## Vdr – Vitamin D3 receptor in Mus musculus

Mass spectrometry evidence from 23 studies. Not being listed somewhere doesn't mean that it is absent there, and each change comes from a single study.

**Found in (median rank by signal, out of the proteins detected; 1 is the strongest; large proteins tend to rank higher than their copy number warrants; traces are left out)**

• kidney tubules — no. 2700 of 6600 (1 study)
• MIN6 cells — no. 3500 of 8300 (1 study)
• colon epithelial cells — no. 3700 of 7300 (2 studies, 3500 to 3900)
• large intestine — no. 3700 of 7300 (1 study)
• intestine — no. 3900 of 6200 (2 studies, 2800 to 5100)
• intestinal epithelial cells — no. 4400 of 7300 (1 study)
• proximal colon — no. 4100 of 5900 (1 study)
• kidney — no. 4400 of 6700 (4 studies, 4000 to 7100)
• small intestine — no. 4700 of 6900 (1 study)
• colon — no. 5000 of 7400 (2 studies, 3300 to 6700)

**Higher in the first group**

• differentiated enterocyte-like state (Wnt inhibition with IWP-2) vs crypt-like state (Wnt stimulation with CHIR99021), in mini-gut organoids grown from mouse Lgr5+ intestinal stem cells in Matrigel: 3.7-fold (n=3)
• differentiated (Wnt inhibition, IWP-2) vs crypt-like (Wnt stimulation, CHIR99021), in mini-gut organoids grown in Matrigel from mouse Lgr5+ intestinal stem cells: 3.7-fold (n=3)
• methionine-deprived diet vs control diet, both after ischemia-reperfusion injury, in kidney of male mice: 1.8-fold (n=3)
• pathogenic Th2 (TSLP + anti-GITR) vs classical Th2 polarisation, in HDAC1 knockout cells, in in vitro polarised CD4+ T cells from spleen and lymph nodes of mice: 2.3-fold (n=4)
• HDAC1 knockout vs wild type, under classical Th2 polarisation, in in vitro polarised CD4+ T cells from spleen and lymph nodes of mice: 4-fold (n=4)
• HDAC1 knockout vs wild type, under pathogenic Th2 polarisation, in in vitro polarised CD4+ T cells from spleen and lymph nodes of mice: 4.4-fold (n=3)

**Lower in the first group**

• wild-type C. rodentium-attached cells (6 dpi) vs uninfected, in EpCAM+ colonic epithelial cells sorted from distal colon of C57BL/6 mice: 4.5-fold (n=3)
• CRM12 C. rodentium-attached cells (6 dpi) vs uninfected, in EpCAM+ colonic epithelial cells sorted from distal colon of C57BL/6 mice: 3.4-fold (n=3)
• 200 nM halofuginone (5 h) vs untreated, in eIF2α S/S cells, in mouse embryonic fibroblasts with wild-type eIF2α (S/S): 1.5-fold (n=2)
• wild-type Citrobacter rodentium infection vs uninfected, in intestinal epithelial cells isolated from the colon of mice: 1.3-fold (n=2)
• imiquimod with vehicle gel vs vehicle gel only, in back skin of adult mice: 2.1-fold (n=6)

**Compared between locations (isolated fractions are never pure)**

• kidney vs liver, ZT4, in Mus musculus nuclear extract: quantified only in Kidney ZT4 (n=3)
• kidney vs liver, ZT7, in Mus musculus nuclear extract: quantified only in Kidney ZT7 (n=3)
• kidney vs liver, ZT10, in Mus musculus nuclear extract: quantified only in Kidney ZT10 (n=3)